Title: Equus caballus Transmembrane 9 superfamily member (TM9SF3) [F7BAR6]

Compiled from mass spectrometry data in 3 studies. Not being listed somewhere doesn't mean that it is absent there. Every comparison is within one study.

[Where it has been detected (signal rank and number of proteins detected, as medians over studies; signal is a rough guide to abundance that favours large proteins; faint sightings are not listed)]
  articular cartilage [#1300 of 3000 (1 study)]
  deep digital flexor tendon [#1800 of 3900 (1 study)]
  common digital extensor tendon [#1800 of 3800 (1 study)]
  superficial digital flexor tendon [#2100 of 4600 (1 study)]
  myofibroblasts [#1900 of 3200 (1 study)]